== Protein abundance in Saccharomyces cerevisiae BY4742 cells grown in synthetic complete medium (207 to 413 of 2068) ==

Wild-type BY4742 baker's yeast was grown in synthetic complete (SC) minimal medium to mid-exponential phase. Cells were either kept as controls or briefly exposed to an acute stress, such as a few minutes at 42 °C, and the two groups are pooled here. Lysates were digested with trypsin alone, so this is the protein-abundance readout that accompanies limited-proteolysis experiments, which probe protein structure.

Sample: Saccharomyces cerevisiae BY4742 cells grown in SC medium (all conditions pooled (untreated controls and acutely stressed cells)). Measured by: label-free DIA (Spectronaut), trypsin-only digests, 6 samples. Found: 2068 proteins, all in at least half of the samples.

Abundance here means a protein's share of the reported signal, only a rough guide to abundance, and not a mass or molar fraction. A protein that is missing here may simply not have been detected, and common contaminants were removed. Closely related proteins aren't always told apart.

207. MES1, Methionine--tRNA ligase, cytoplasmic: 0.07%
208. ERG10, Acetyl-CoA acetyltransferase: 0.07%
209. UGP1, UTP--glucose-1-phosphate uridylyltransferase: 0.069%
210. URA1, Dihydroorotate dehydrogenase (fumarate): 0.067%
211. ADE6, Phosphoribosylformylglycinamidine synthase: 0.066%
212. ABP1, Actin-binding protein: 0.066%
213. FRS1, Phenylalanine--tRNA ligase beta subunit: 0.065%
214. RTN1, Reticulon-like protein 1: 0.065%
215. GDH1, NADP-specific glutamate dehydrogenase 1: 0.065%
216. NOP58, Nucleolar protein 58: 0.065%
217. ARO8, Aromatic/aminoadipate aminotransferase 1: 0.064%
218. ERG13, Hydroxymethylglutaryl-CoA synthase: 0.064%
219. RPS29A, Small ribosomal subunit protein uS14A: 0.064%
220. AIM9, Altered inheritance of mitochondria protein 9, mitochondrial: 0.063%
221. GAS1, 1,3-beta-glucanosyltransferase GAS1: 0.063%
222. FRS2, Phenylalanine--tRNA ligase alpha subunit: 0.063%
223. SBP1, Single-stranded nucleic acid-binding protein: 0.062%
224. GIS2, Zinc finger protein GIS2: 0.061%
225. ASN2, Asparagine synthetase [glutamine-hydrolyzing] 2: 0.061%
226. COF1, Cofilin: 0.06%
227. PET9, ADP,ATP carrier protein 2: 0.06%
228. SGT2, Small glutamine-rich tetratricopeptide repeat-containing protein 2: 0.06%
229. ERG20, Farnesyl pyrophosphate synthase: 0.059%
230. RPL37B, Large ribosomal subunit protein eL37B: 0.057%
231. CHC1, Clathrin heavy chain: 0.057%
232. RPG1, Eukaryotic translation initiation factor 3 subunit A: 0.057%
233. CDC33, Eukaryotic translation initiation factor 4E: 0.056%
234. NEW1, [NU+] prion formation protein 1: 0.056%
235. BAT1, Branched-chain-amino-acid aminotransferase, mitochondrial: 0.055%
236. LIA1, Deoxyhypusine hydroxylase: 0.054%
237. ARB1, ABC transporter ATP-binding protein ARB1: 0.054%
238. URA7, CTP synthase 1: 0.054%
239. IDP1, Isocitrate dehydrogenase [NADP], mitochondrial: 0.054%
240. RLI1, Translation initiation factor RLI1: 0.053%
241. RVB1, RuvB-like protein 1: 0.053%
242. LSP1, Sphingolipid long chain base-responsive protein LSP1: 0.052%
243. RPL42B, Large ribosomal subunit protein eL42B: 0.052%
244. GLN1, Glutamine synthetase: 0.052%
245. GLT1, Glutamate synthase [NADH]: 0.051%
246. CLU1, Clustered mitochondria protein 1: 0.051%
247. HSP104, Heat shock protein 104: 0.051%
248. SHM1, Serine hydroxymethyltransferase, mitochondrial: 0.051%
249. RPL37A, Large ribosomal subunit protein eL37A: 0.051%
250. RPL33A, Large ribosomal subunit protein eL33A: 0.051%
251. VMA10, V-type proton ATPase subunit G: 0.051%
252. MET17, Homocysteine/cysteine synthase: 0.051%
253. GLN4, Glutamine--tRNA ligase: 0.05%
254. DBP2, ATP-dependent RNA helicase DBP2: 0.05%
255. RNR4, Ribonucleoside-diphosphate reductase small chain 2: 0.05%
256. GCD11, Eukaryotic translation initiation factor 2 subunit gamma: 0.049%
257. APE3, Aminopeptidase Y: 0.048%
258. TIF34, Eukaryotic translation initiation factor 3 subunit I: 0.048%
259. YHB1, Flavohemoprotein: 0.047%
260. TIF5, Eukaryotic translation initiation factor 5: 0.047%
261. WTM1, Transcriptional modulator WTM1: 0.047%
262. ARO4, Phospho-2-dehydro-3-deoxyheptonate aldolase, tyrosine-inhibited: 0.046%
263. RPP1B, Large ribosomal subunit protein P1B: 0.046%
264. FUN12, Eukaryotic translation initiation factor 5B: 0.046%
265. RRP5, rRNA biogenesis protein RRP5: 0.046%
266. PMI40, Mannose-6-phosphate isomerase: 0.046%
267. FKS1, 1,3-beta-glucan synthase component FKS1: 0.045%
268. BGL2, Glucan 1,3-beta-glucosidase: 0.045%
269. SPE3, Spermidine synthase SPE3: 0.045%
270. AAT2, Aspartate aminotransferase, cytoplasmic: 0.044%
271. PDB1, Pyruvate dehydrogenase E1 component subunit beta, mitochondrial: 0.044%
272. HHT1, Histone H3: 0.044%
273. TRX1, Thioredoxin-1: 0.044%
274. HSP10, 10 kDa heat shock protein, mitochondrial: 0.044%
275. HTS1, Histidine--tRNA ligase, mitochondrial: 0.044%
276. RPL39, Large ribosomal subunit protein eL39: 0.043%
277. GLY1, Low specificity L-threonine aldolase: 0.042%
278. ARO1, Pentafunctional AROM polypeptide: 0.042%
279. ARO2, Chorismate synthase ARO2: 0.042%
280. CAM1, Elongation factor 1-gamma 1: 0.042%
281. RPS30B, Small ribosomal subunit protein eS30B: 0.042%
282. SUP45, Eukaryotic peptide chain release factor subunit 1: 0.042%
283. RPA190, DNA-directed RNA polymerase I subunit RPA190: 0.042%
284. GVP36, Protein GVP36: 0.042%
285. SUI3, Eukaryotic translation initiation factor 2 subunit beta: 0.042%
286. APA1, Protein APA1: 0.042%
287. YNL134C, Uncharacterized protein YNL134C: 0.041%
288. CCT8, T-complex protein 1 subunit theta: 0.041%
289. TIF4631, Eukaryotic initiation factor 4F subunit p150: 0.041%
290. GCN1, eIF-2-alpha kinase activator GCN1: 0.041%
291. TIF11, Eukaryotic translation initiation factor 1A: 0.041%
292. GUK1, Guanylate kinase: 0.04%
293. ERG6, Sterol 24-C-methyltransferase ERG6: 0.04%
294. DEF1, RNA polymerase II degradation factor 1: 0.04%
295. SIS1, Protein SIS1: 0.04%
296. FUR1, Uracil phosphoribosyltransferase: 0.04%
297. SAC6, Fimbrin: 0.04%
298. TYS1, Tyrosine--tRNA ligase, cytoplasmic: 0.039%
299. SNU13, 13 kDa ribonucleoprotein-associated protein: 0.039%
300. ADE57, Bifunctional purine biosynthetic protein ADE5,7: 0.038%
301. ECM33, Cell wall protein ECM33: 0.038%
302. YDL124W, NADPH-dependent alpha-keto amide reductase: 0.038%
303. LAT1, Dihydrolipoyllysine-residue acetyltransferase component of pyruvate dehydrogenase complex, mitochondrial: 0.038%
304. SAR1, Small COPII coat GTPase SAR1: 0.038%
305. PYP1, Polyol phosphate phosphatase PYP1: 0.038%
306. SEC14, SEC14 cytosolic factor: 0.037%
307. TUB2, Tubulin beta chain: 0.037%
308. DUG1, Cys-Gly metallodipeptidase DUG1: 0.037%
309. HSP12, 12 kDa heat shock protein: 0.037%
310. ILV2, Acetolactate synthase catalytic subunit, mitochondrial: 0.037%
311. ARF1, ADP-ribosylation factor 1: 0.037%
312. NPL3, Serine/arginine (SR)-type shuttling mRNA binding protein NPL3: 0.037%
313. CCT2, T-complex protein 1 subunit beta: 0.035%
314. ACB1, Acyl-CoA-binding protein: 0.035%
315. CBF5, H/ACA ribonucleoprotein complex subunit CBF5: 0.035%
316. PHO88, SRP-independent targeting protein 3: 0.035%
317. YMR226C, NADP-dependent 3-hydroxy acid dehydrogenase: 0.035%
318. YRB1, Ran-specific GTPase-activating protein 1: 0.035%
319. SUP35, Eukaryotic peptide chain release factor GTP-binding subunit: 0.035%
320. YRA1, RNA annealing protein YRA1: 0.035%
321. PDA1, Pyruvate dehydrogenase E1 component subunit alpha, mitochondrial: 0.035%
322. SEC31, Protein transport protein SEC31: 0.035%
323. DLD3, D-2-hydroxyglutarate--pyruvate transhydrogenase DLD3: 0.035%
324. DYS1, Deoxyhypusine synthase: 0.035%
325. MRH1, Protein MRH1: 0.034%
326. RPN1, 26S proteasome regulatory subunit RPN1: 0.034%
327. LEU4, 2-isopropylmalate synthase: 0.034%
328. NSP1, Nucleoporin NSP1: 0.034%
329. LPD1, Dihydrolipoyl dehydrogenase, mitochondrial: 0.034%
330. UTH1, Probable secreted beta-glucosidase UTH1: 0.033%
331. PRO2, Gamma-glutamyl phosphate reductase: 0.033%
332. TRP2, Anthranilate synthase component 1: 0.033%
333. PAA1, Polyamine N-acetyltransferase 1: 0.033%
334. COP1, Coatomer subunit alpha: 0.032%
335. HXK1, Hexokinase-1: 0.032%
336. VMA5, V-type proton ATPase subunit C: 0.032%
337. XRN1, 5'-3' exoribonuclease 1: 0.032%
338. SRO9, RNA-binding protein SRO9: 0.032%
339. LYS21, Homocitrate synthase, mitochondrial: 0.032%
340. PRT1, Eukaryotic translation initiation factor 3 subunit B: 0.031%
341. FAA1, Long-chain-fatty-acid--CoA ligase 1: 0.031%
342. TUB1, Tubulin alpha-1 chain: 0.031%
343. CCT3, T-complex protein 1 subunit gamma: 0.031%
344. PYC2, Pyruvate carboxylase 2: 0.03%
345. YNK1, Nucleoside diphosphate kinase: 0.03%
346. PMT2, Dolichyl-phosphate-mannose--protein mannosyltransferase 2: 0.03%
347. HNT1, Adenosine 5'-monophosphoramidase HNT1: 0.03%
348. SCS2, Vesicle-associated membrane protein-associated protein SCS2: 0.03%
349. FPR3, Peptidyl-prolyl cis-trans isomerase: 0.03%
350. MAP1, Methionine aminopeptidase 1: 0.029%
351. GLK1, Glucokinase-1: 0.029%
352. YLR179C, Uncharacterized protein YLR179C: 0.029%
353. ABF2, ARS-binding factor 2, mitochondrial: 0.029%
354. CMD1, Calmodulin: 0.029%
355. TCP1, T-complex protein 1 subunit alpha: 0.029%
356. VPS1, Vacuolar protein sorting-associated protein 1: 0.029%
357. GIM3, Prefoldin subunit 4: 0.028%
358. YNL247W, Cysteine--tRNA ligase: 0.028%
359. RPL26A, Large ribosomal subunit protein uL24A: 0.028%
360. IDH2, Isocitrate dehydrogenase [NAD] subunit 2, mitochondrial: 0.028%
361. SEC23, Protein transport protein SEC23: 0.028%
362. PFY1, Profilin: 0.028%
363. RPA135, DNA-directed RNA polymerase I subunit RPA135: 0.028%
364. PDR5, Pleiotropic ABC efflux transporter of multiple drugs: 0.028%
365. RNR2, Ribonucleoside-diphosphate reductase small chain 1: 0.028%
366. PRO3, Pyrroline-5-carboxylate reductase: 0.027%
367. SPF1, Endoplasmic reticulum transmembrane helix translocase: 0.027%
368. DAK1, Dihydroxyacetone kinase 1: 0.027%
369. RPL4B, Large ribosomal subunit protein uL4B: 0.027%
370. HRI1, Protein HRI1: 0.027%
371. NTF2, Nuclear transport factor 2: 0.026%
372. CCT7, T-complex protein 1 subunit eta: 0.026%
373. BMH2, Protein BMH2: 0.026%
374. SEC27, Coatomer subunit beta': 0.026%
375. CPR6, Peptidyl-prolyl cis-trans isomerase CPR6: 0.026%
376. SCW4, Probable family 17 glucosidase SCW4: 0.026%
377. PEP4, Saccharopepsin: 0.026%
378. SEC26, Coatomer subunit beta: 0.026%
379. NCL1, Multisite-specific tRNA:(cytosine-C(5))-methyltransferase: 0.025%
380. GET3, ATPase GET3: 0.025%
381. VPH1, V-type proton ATPase subunit a, vacuolar isoform: 0.025%
382. IDH1, Isocitrate dehydrogenase [NAD] subunit 1, mitochondrial: 0.025%
383. RPL29, Large ribosomal subunit protein eL29: 0.025%
384. NHP2, H/ACA ribonucleoprotein complex subunit NHP2: 0.025%
385. DPM1, Dolichol-phosphate mannosyltransferase: 0.025%
386. ADH3, Alcohol dehydrogenase 3, mitochondrial: 0.024%
387. CCT6, T-complex protein 1 subunit zeta: 0.024%
388. RIB4, 6,7-dimethyl-8-ribityllumazine synthase: 0.024%
389. SRV2, Adenylyl cyclase-associated protein: 0.024%
390. ARP3, Actin-related protein 3: 0.024%
391. SEC21, Coatomer subunit gamma: 0.024%
392. ASN1, Asparagine synthetase [glutamine-hydrolyzing] 1: 0.024%
393. HCR1, Eukaryotic translation initiation factor 3 subunit J: 0.024%
394. RIM1, Single-stranded DNA-binding protein RIM1, mitochondrial: 0.024%
395. TOM70, Mitochondrial import receptor subunit TOM70: 0.023%
396. GFA1, Glutamine--fructose-6-phosphate aminotransferase [isomerizing]: 0.023%
397. SUI1, Eukaryotic translation initiation factor eIF-1: 0.023%
398. RNR1, Ribonucleoside-diphosphate reductase large chain 1: 0.023%
399. ZWF1, Glucose-6-phosphate 1-dehydrogenase: 0.023%
400. CBR1, NADH-cytochrome b5 reductase 1: 0.023%
401. MGE1, GrpE protein homolog, mitochondrial: 0.022%
402. APE2, Aminopeptidase 2, mitochondrial: 0.022%
403. PNC1, Nicotinamidase: 0.022%
404. TUF1, Elongation factor Tu, mitochondrial: 0.022%
405. VMA13, V-type proton ATPase subunit H: 0.022%
406. WRS1, Tryptophan--tRNA ligase, cytoplasmic: 0.022%
407. CCT5, T-complex protein 1 subunit epsilon: 0.022%
408. SUI2, Eukaryotic translation initiation factor 2 subunit alpha: 0.022%
409. TCB3, Tricalbin-3: 0.022%
410. GPD1, Glycerol-3-phosphate dehydrogenase [NAD(+)] 1: 0.022%
411. CCT4, T-complex protein 1 subunit delta: 0.022%
412. CLC1, Clathrin light chain: 0.022%
413. EDE1, EH domain-containing and endocytosis protein 1: 0.022%